KGD4 Alpha-ketoglutarate dehydrogenase subunit 4 in Sus scrofa

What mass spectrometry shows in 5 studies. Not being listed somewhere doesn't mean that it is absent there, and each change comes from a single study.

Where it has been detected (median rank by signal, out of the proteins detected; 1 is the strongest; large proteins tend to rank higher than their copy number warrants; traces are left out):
• heart; no. 380 of 2400 (1 study)
• skeletal muscle; no. 560 of 3000 (1 study)
• cerebral cortex; no. 1200 of 4600 (1 study)
• pancreas; no. 1500 of 6000 (1 study)
• heart; no. 780 of 1400 (1 study)
• caudate nucleus; no. 1800 of 5100 (1 study)

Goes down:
• skeletal muscle (tibialis cranialis) of 3.5-month-old pigs; Duchenne muscular dystrophy model (DMD exon 52 deletion) vs wild type: 2.1-fold (n=3)